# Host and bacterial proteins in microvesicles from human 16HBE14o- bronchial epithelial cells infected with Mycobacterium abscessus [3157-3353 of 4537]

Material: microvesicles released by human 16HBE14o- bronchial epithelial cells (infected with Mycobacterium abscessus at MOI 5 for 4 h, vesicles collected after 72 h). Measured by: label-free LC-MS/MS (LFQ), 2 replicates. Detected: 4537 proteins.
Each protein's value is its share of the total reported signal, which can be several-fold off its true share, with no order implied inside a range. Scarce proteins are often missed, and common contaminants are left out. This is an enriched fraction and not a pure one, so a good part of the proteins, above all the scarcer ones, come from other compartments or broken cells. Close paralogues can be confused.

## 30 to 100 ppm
  ABCF3 – ATP-binding cassette sub-family F member 3 from Homo sapiens
  ABHD16A – Phosphatidylserine lipase ABHD16A from Homo sapiens	known location: membrane
  ACOT13 – Acyl-coenzyme A thioesterase 13 from Homo sapiens	known location: cytoplasm and cytosol
  ACSL1 – Long-chain-fatty-acid--CoA ligase 1 from Homo sapiens	known location: mitochondrion and peroxisome
  ACSS2 – Acetyl-coenzyme A synthetase, cytoplasmic from Homo sapiens	known location: cytoplasm and cytosol
  AKAP12 – A-kinase anchor protein 12 from Homo sapiens	known location: cytoplasm and cell cortex
  ALDH16A1 – Aldehyde dehydrogenase family 16 member A1 from Homo sapiens
  AP1M1 – AP-1 complex subunit mu-1 from Homo sapiens	known location: Golgi and cytoplasmic vesicle
  API5 – Apoptosis inhibitor 5 from Homo sapiens	known location: nucleus and cytoplasm
  ARHGAP1 – Rho GTPase-activating protein 1 from Homo sapiens	known location: cytoplasm
  ARHGEF7 – Rho guanine nucleotide exchange factor 7 from Homo sapiens	known location: cell junction and focal adhesion
  ARL6IP5 – PRA1 family protein 3 from Homo sapiens	known location: endoplasmic reticulum and cell membrane
  ATL2 – Atlastin-2 from Homo sapiens	known location: endoplasmic reticulum
  ATP13A1 – Endoplasmic reticulum transmembrane helix translocase from Homo sapiens	known location: endoplasmic reticulum
  ATP5MF – ATP synthase F(0) complex subunit f, mitochondrial from Homo sapiens	known location: mitochondrion
  BABAM1 – BRISC and BRCA1-A complex member 1 from Homo sapiens	known location: cytoplasm and nucleus
  CAMK2G – Calcium/calmodulin-dependent protein kinase type II subunit gamma from Homo sapiens	known location: sarcoplasmic reticulum membrane
  CCS – Copper chaperone for superoxide dismutase from Homo sapiens	known location: cytoplasm
  CD2BP2 – CD2 antigen cytoplasmic tail-binding protein 2 from Homo sapiens	known location: cytoplasm and nucleus
  CDCP1 – CUB domain-containing protein 1 from Homo sapiens	known location: cell membrane and secreted
  CDK4 – Cyclin-dependent kinase 4 from Homo sapiens	known location: cytoplasm and nucleus
  CHERP – Calcium homeostasis endoplasmic reticulum protein from Homo sapiens	known location: cytoplasm and perinuclear region
  CHMP1B – Charged multivesicular body protein 1b from Homo sapiens	known location: cytoplasm and cytosol
  CHMP2A – Charged multivesicular body protein 2a from Homo sapiens	known location: late endosome membrane and nucleus
  CIAPIN1 – Anamorsin from Homo sapiens	known location: cytoplasm and nucleus
  coaE – Dephospho-CoA kinase from Mycobacteroides abscessus
  CPOX – Oxygen-dependent coproporphyrinogen-III oxidase, mitochondrial from Homo sapiens	known location: mitochondrion
  CTSB – Cathepsin B from Homo sapiens	known location: lysosome and melanosome
  CUL4A – Cullin-4A from Homo sapiens
  DCTD – Deoxycytidylate deaminase from Homo sapiens
  DDX42 – ATP-dependent RNA helicase DDX42 from Homo sapiens	known location: cytoplasm and nucleus
  DEGS1 – Sphingolipid delta(4)-desaturase DES1 from Homo sapiens	known location: mitochondrion and endoplasmic reticulum
  DERA – Deoxyribose-phosphate aldolase from Homo sapiens	known location: cytoplasm and cytoplasmic granule
  DLAT – Dihydrolipoyllysine-residue acetyltransferase component of pyruvate dehydrogenase complex, mitochondrial from Homo sapiens	known location: mitochondrion
  DNAJC8 – DnaJ homolog subfamily C member 8 from Homo sapiens	known location: nucleus
  DPAGT1 – UDP-N-acetylglucosamine--dolichyl-phosphate N-acetylglucosaminephosphotransferase from Homo sapiens	known location: endoplasmic reticulum
  EEA1 – Early endosome antigen 1 from Homo sapiens	known location: cytoplasm and early endosome membrane
  EMG1 – Ribosomal RNA small subunit methyltransferase NEP1 from Homo sapiens	known location: nucleus and nucleolus
  ESRP1 – Epithelial splicing regulatory protein 1 from Homo sapiens	known location: nucleus
  EVPL – Envoplakin from Homo sapiens	known location: cell junction and desmosome
  EXOSC2 – Exosome complex component RRP4 from Homo sapiens	known location: cytoplasm and nucleus
  FAM120A – Constitutive coactivator of PPAR-gamma-like protein 1 from Homo sapiens	known location: cytoplasm and cell membrane
  FDXR – NADPH:adrenodoxin oxidoreductase, mitochondrial from Homo sapiens	known location: mitochondrion
  FERMT2 – Fermitin family homolog 2 from Homo sapiens	known location: cytoplasm and cell cortex
  FKBP10 – Peptidyl-prolyl cis-trans isomerase FKBP10 from Homo sapiens	known location: endoplasmic reticulum
  FRG1 – Protein FRG1 from Homo sapiens	known location: nucleus and cajal body
  GBA1 – Lysosomal acid glucosylceramidase from Homo sapiens	known location: lysosome
  GET4 – Golgi to ER traffic protein 4 homolog from Homo sapiens	known location: cytoplasm and cytosol
  HCFC1 – Host cell factor 1 from Homo sapiens	known location: cytoplasm and nucleus
  HDDC2 – 5'-deoxynucleotidase HDDC2 from Homo sapiens
  HDGFL2 – Hepatoma-derived growth factor-related protein 2 from Homo sapiens	known location: nucleus and cytoplasm
  HGS – Hepatocyte growth factor-regulated tyrosine kinase substrate from Homo sapiens	known location: cytoplasm and early endosome membrane
  HSPG2 – Basement membrane-specific heparan sulfate proteoglycan core protein from Homo sapiens	known location: secreted and extracellular space
  ileS – Isoleucine--tRNA ligase from Mycobacteroides abscessus
  INF2 – Inverted formin-2 from Homo sapiens	known location: cytoplasm and perinuclear region
  LARP1 – La-related protein 1 from Homo sapiens	known location: cytoplasm and cytoplasmic granule
  LMNB2 – Lamin-B2 from Homo sapiens	known location: nucleus
  LRRC8A – Volume-regulated anion channel subunit LRRC8A from Homo sapiens	known location: cell membrane and lysosome
  LTN1 – E3 ubiquitin-protein ligase listerin from Homo sapiens	known location: cytoplasm and cytosol
  MAB_0106c – Alanine racemase N-terminal domain-containing protein from Mycobacteroides abscessus
  MAB_0310c – Cyclopropane-fatty-acyl-phospholipid synthase from Mycobacteroides abscessus
  MAB_0366 – Luciferase-like domain-containing protein from Mycobacteroides abscessus
  MAB_0430 – Fido domain-containing protein from Mycobacteroides abscessus
  MAB_0449 – Probable copper-transporting ATPase from Mycobacteroides abscessus
  MAB_0547c – Iron compound ABC transporter,substrate-binding protein from Mycobacteroides abscessus
  MAB_0595c – Probable acyl-CoA dehydrogenase FadE from Mycobacteroides abscessus
  MAB_0701 – M18 family aminopeptidase from Mycobacteroides abscessus
  MAB_0730c – tRNA-modifying protein ygfZ from Mycobacteroides abscessus
  MAB_0782 – Uncharacterized protein from Mycobacteroides abscessus
  MAB_0833 – Short-chain dehydrogenase/reductase from Mycobacteroides abscessus
  MAB_0962 – Probable cation-transporting ATPase E from Mycobacteroides abscessus
  MAB_1041 – Flavin-nucleotide-binding protein from Mycobacteroides abscessus
  MAB_1097 – DNA sulfur modification protein DndE from Mycobacteroides abscessus
  MAB_1199 – threonine ammonia-lyase from Mycobacteroides abscessus
  MAB_1337c – HTH-type transcriptional regulator RipA from Mycobacteroides abscessus
  MAB_1660c – Sulfate adenylyltransferase subunit 2 from Mycobacteroides abscessus
  MAB_1851 – Probable acyl-CoA dehydrogenase FadE from Mycobacteroides abscessus
  MAB_1864 – propanoyl-CoA C-acyltransferase from Mycobacteroides abscessus
  MAB_2125c – Nitroreductase domain-containing protein from Mycobacteroides abscessus
  MAB_2266c – Diaminobutyrate--2-oxoglutarate transaminase from Mycobacteroides abscessus
  MAB_2348 – Possible long-chain acyl-CoA synthase from Mycobacteroides abscessus
  MAB_2367 – AAA domain-containing protein from Mycobacteroides abscessus
  MAB_2391 – ABC1 atypical kinase-like domain-containing protein from Mycobacteroides abscessus
  MAB_2469 – Barstar (barnase inhibitor) domain-containing protein from Mycobacteroides abscessus
  MAB_2550c – Probable fatty acid desaturase from Mycobacteroides abscessus
  MAB_2624c – High-affinity branched-chain amino acid ABC transporter (LivM) from Mycobacteroides abscessus
  MAB_2749c – FeS assembly protein SufB from Mycobacteroides abscessus
  MAB_2782c – Putative gluconeogenesis factor from Mycobacteroides abscessus
  MAB_2959 – Acetyltransferase from Mycobacteroides abscessus
  MAB_3157c – Possible magnesium-chelatase from Mycobacteroides abscessus
  MAB_3162c – DUF5642 domain-containing protein from Mycobacteroides abscessus
  MAB_3410 – Uncharacterized protein from Mycobacteroides abscessus
  MAB_3436 – PASTA domain-containing protein from Mycobacteroides abscessus
  MAB_3447c – Lipase/esterase from Mycobacteroides abscessus
  MAB_3477c – MscS Mechanosensitive ion channel from Mycobacteroides abscessus
  MAB_3492c – Uncharacterized protein from Mycobacteroides abscessus
  MAB_3513c – NAD(+) diphosphatase from Mycobacteroides abscessus
  MAB_3602c – TobH protein from Mycobacteroides abscessus
  MAB_3714c – Two-component system response regulator,LuxR family from Mycobacteroides abscessus
  MAB_3739c – Alanine racemase from Mycobacteroides abscessus
  MAB_3760 – Type VII secretion system protein EccE domain-containing protein from Mycobacteroides abscessus
  MAB_4130 – Probable peptidase from Mycobacteroides abscessus
  MAB_4131 – Deazaflavin-dependent oxidoreductase, nitroreductase family from Mycobacteroides abscessus
  MAB_4190 – Lipoprotein from Mycobacteroides abscessus
  MAB_4322 – Aldehyde dehydrogenase family protein from Mycobacteroides abscessus
  MAB_4415 – amidase from Mycobacteroides abscessus
  MAB_4483 – Uncharacterized protein from Mycobacteroides abscessus
  MAB_4569c – Long-chain-fatty-acid--CoA ligase FadD13 from Mycobacteroides abscessus
  MAB_4634c – TetR-family transcriptional regulator from Mycobacteroides abscessus
  MAB_4668c – AMP-dependent synthetase and ligase from Mycobacteroides abscessus
  MAB_4676 – Carboxyl transferase/pyruvate carboxylase from Mycobacteroides abscessus
  MAB_4690c – Probable non-ribosomal peptide synthetase PstA from Mycobacteroides abscessus
  MAB_4701 – Fatty acyl-AMP ligase FadD28 and polyketide synthase from Mycobacteroides abscessus
  MAB_4918c – Pyruvate dehydrogenase E1 component alpha subunit from Mycobacteroides abscessus
  MAB_4948c – Acetyltransferase from Mycobacteroides abscessus
  MAP1S – Microtubule-associated protein 1S from Homo sapiens	known location: nucleus and cytoplasm
  MAPK3 – Mitogen-activated protein kinase 3 from Homo sapiens	known location: cytoplasm and nucleus
  MICOS10 – MICOS complex subunit MIC10 from Homo sapiens	known location: mitochondrion
  MRPL1 – Large ribosomal subunit protein uL1m from Homo sapiens	known location: mitochondrion
  MRPL22 – Large ribosomal subunit protein uL22m from Homo sapiens	known location: mitochondrion
  MRPL3 – Large ribosomal subunit protein uL3m from Homo sapiens	known location: mitochondrion
  MRPL45 – Large ribosomal subunit protein mL45 from Homo sapiens	known location: mitochondrion
  MRPS35 – Small ribosomal subunit protein mS35 from Homo sapiens	known location: mitochondrion
  mtnP – S-methyl-5'-thioadenosine phosphorylase from Mycobacteroides abscessus
  NCSTN – Nicastrin from Homo sapiens	known location: membrane and cytoplasmic vesicle membrane
  NDUFA10 – NADH dehydrogenase [ubiquinone] 1 alpha subcomplex subunit 10, mitochondrial from Homo sapiens	known location: mitochondrion
  NDUFA13 – NADH dehydrogenase [ubiquinone] 1 alpha subcomplex subunit 13 from Homo sapiens	known location: mitochondrion and nucleus
  NDUFA9 – NADH dehydrogenase [ubiquinone] 1 alpha subcomplex subunit 9, mitochondrial from Homo sapiens	known location: mitochondrion
  NDUFV2 – NADH dehydrogenase [ubiquinone] flavoprotein 2, mitochondrial from Homo sapiens	known location: mitochondrion
  NHERF2 – Na(+)/H(+) exchange regulatory cofactor NHE-RF2 from Homo sapiens	known location: endomembrane system and nucleus
  NOC2L – Nucleolar complex protein 2 homolog from Homo sapiens	known location: nucleus and nucleoplasm
  NOL11 – Nucleolar protein 11 from Homo sapiens	known location: nucleus and nucleolus
  NPM3 – Nucleoplasmin-3 from Homo sapiens	known location: nucleus and nucleolus
  NRDC – Nardilysin from Homo sapiens	known location: mitochondrion and cell projection
  NUCB2 – Nucleobindin-2 from Homo sapiens	known location: Golgi and membrane
  NUDT1 – Oxidized purine nucleoside triphosphate hydrolase from Homo sapiens	known location: cytoplasm and cytosol
  NUP54 – Nucleoporin p54 from Homo sapiens	known location: nucleus and nuclear pore complex
  NXF1 – Nuclear RNA export factor 1 from Homo sapiens	known location: nucleus and nucleoplasm
  PALS1 – Protein PALS1 from Homo sapiens	known location: Golgi and cell membrane
  PANK4 – 4'-phosphopantetheine phosphatase from Homo sapiens	known location: cytoplasm
  PDCL3 – Phosducin-like protein 3 from Homo sapiens	known location: cytoplasm and perinuclear region
  PDS5A – Sister chromatid cohesion protein PDS5 homolog A from Homo sapiens	known location: nucleus
  PDS5B – Sister chromatid cohesion protein PDS5 homolog B from Homo sapiens	known location: nucleus
  pdxH – Pyridoxine/pyridoxamine 5'-phosphate oxidase from Mycobacteroides abscessus
  PELO – Protein pelota homolog from Homo sapiens	known location: cytoplasm
  PFDN4 – Prefoldin subunit 4 from Homo sapiens	known location: nucleus and cytoplasm
  PIGK – GPI-anchor transamidase from Homo sapiens	known location: endoplasmic reticulum
  PIGS – GPI-anchor transamidase component PIGS from Homo sapiens	known location: endoplasmic reticulum
  PIGT – GPI-anchor transamidase component PIGT from Homo sapiens	known location: endoplasmic reticulum
  PIN1 – Peptidyl-prolyl cis-trans isomerase NIMA-interacting 1 from Homo sapiens	known location: nucleus and cytoplasm
  PMPCA – Mitochondrial-processing peptidase subunit alpha from Homo sapiens	known location: mitochondrion
  PNPT1 – Polyribonucleotide nucleotidyltransferase 1, mitochondrial from Homo sapiens	known location: cytoplasm and mitochondrion
  POFUT1 – GDP-fucose protein O-fucosyltransferase 1 from Homo sapiens	known location: endoplasmic reticulum
  PPIG – Peptidyl-prolyl cis-trans isomerase G from Homo sapiens	known location: nucleus
  PRPF31 – U4/U6 small nuclear ribonucleoprotein Prp31 from Homo sapiens	known location: nucleus and cajal body
  PSMB10 – Proteasome subunit beta type-10 from Homo sapiens	known location: cytoplasm and nucleus
  PYCR3 – Pyrroline-5-carboxylate reductase 3 from Homo sapiens	known location: cytoplasm
  QNG1 – Queuosine 5'-phosphate N-glycosylase/hydrolase from Homo sapiens
  RAB3GAP2 – Rab3 GTPase-activating protein non-catalytic subunit from Homo sapiens	known location: cytoplasm and endoplasmic reticulum
  RDX – Radixin from Homo sapiens	known location: cell membrane and cytoplasm
  RIC8A – Chaperone Ric-8A from Homo sapiens	known location: cytoplasm and cell cortex
  rimM – Ribosome maturation factor RimM from Mycobacteroides abscessus	known location: cytoplasm
  RNGTT – mRNA-capping enzyme from Homo sapiens	known location: nucleus
  RO60 – RNA-binding protein RO60 from Homo sapiens	known location: cytoplasm
  RPS6KA4 – Ribosomal protein S6 kinase alpha-4 from Homo sapiens	known location: nucleus
  RTCA – RNA 3'-terminal phosphate cyclase from Homo sapiens	known location: nucleus and nucleoplasm
  SACM1L – Phosphatidylinositol-3-phosphatase SAC1 from Homo sapiens	known location: endoplasmic reticulum and Golgi
  SAP18 – Histone deacetylase complex subunit SAP18 from Homo sapiens	known location: nucleus and cytoplasm
  SARS2 – Serine--tRNA ligase, mitochondrial from Homo sapiens	known location: mitochondrion
  SEC16A – Protein transport protein Sec16A from Homo sapiens	known location: endoplasmic reticulum and Golgi
  SEC24D – Protein transport protein Sec24D from Homo sapiens	known location: cytoplasmic vesicle and copii-coated vesicle membrane
  SF3A2 – Splicing factor 3A subunit 2 from Homo sapiens	known location: nucleus
  SHCBP1 – SHC SH2 domain-binding protein 1 from Homo sapiens	known location: midbody and cytoplasm
  SLC12A7 – Solute carrier family 12 member 7 from Homo sapiens	known location: cell membrane
  SLC44A1 – Choline transporter-like protein 1 from Homo sapiens	known location: cell membrane and mitochondrion
  SMU1 – WD40 repeat-containing protein SMU1 from Homo sapiens	known location: cytoplasm and nucleus
  SNX12 – Sorting nexin-12 from Homo sapiens	known location: membrane
  SNX5 – Sorting nexin-5 from Homo sapiens	known location: endosome and early endosome
  SPATS2L – SPATS2-like protein from Homo sapiens	known location: cytoplasm and nucleus
  SPTLC2 – Serine palmitoyltransferase 2 from Homo sapiens	known location: endoplasmic reticulum
  STX12 – Syntaxin-12 from Homo sapiens	known location: endosome membrane and Golgi
  STX3 – Syntaxin-3 from Homo sapiens	known location: apical cell membrane and nucleus
  STX7 – Syntaxin-7 from Homo sapiens	known location: early endosome membrane
  TACC1 – Transforming acidic coiled-coil-containing protein 1 from Homo sapiens	known location: cytoplasm and nucleus
  THG1L – Probable tRNA(His) guanylyltransferase from Homo sapiens	known location: cytoplasm and mitochondrion
  TIMM50 – Mitochondrial import inner membrane translocase subunit TIM50 from Homo sapiens	known location: mitochondrion and nucleus
  TM9SF1 – Transmembrane 9 superfamily member 1 from Homo sapiens	known location: lysosome and cytoplasmic vesicle
  TMED3 – Transmembrane emp24 domain-containing protein 3 from Homo sapiens	known location: endoplasmic reticulum and Golgi
  TRAM1 – Translocating chain-associated membrane protein 1 from Homo sapiens	known location: endoplasmic reticulum
  USP15 – Ubiquitin carboxyl-terminal hydrolase 15 from Homo sapiens	known location: cytoplasm and nucleus
  VPS25 – Vacuolar protein-sorting-associated protein 25 from Homo sapiens	known location: cytoplasm and endosome membrane
  VPS4B – Vacuolar protein sorting-associated protein 4B from Homo sapiens	known location: late endosome membrane
  VRK1 – Serine/threonine-protein kinase VRK1 from Homo sapiens	known location: nucleus and cytoplasm
  WBP11 – WW domain-binding protein 11 from Homo sapiens	known location: nucleus and cytoplasm
  WDR26 – WD repeat-containing protein 26 from Homo sapiens	known location: cytoplasm and nucleus
  WDR4 – tRNA (guanine-N(7)-)-methyltransferase non-catalytic subunit WDR4 from Homo sapiens	known location: nucleus and chromosome
  WDR43 – WD repeat-containing protein 43 from Homo sapiens	known location: nucleus and nucleolus